Danio rerio ptpn11a (Tyrosine-protein phosphatase non-receptor type) [Q7ZW17]

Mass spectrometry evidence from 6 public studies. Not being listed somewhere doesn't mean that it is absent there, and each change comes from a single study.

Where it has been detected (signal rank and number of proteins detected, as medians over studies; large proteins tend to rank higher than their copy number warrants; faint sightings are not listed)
- liver — #1500 of 5200 (1 study)
- PAC2 cells — #1700 of 6400 (1 study)
- sperm — #1600 of 4700 (1 study)
- atrium — #1800 of 5300 (1 study)
- ventricle — #1800 of 5000 (1 study)
- larval trunk — #3200 of 5700 (1 study)
- larva — #3300 of 6000 (1 study)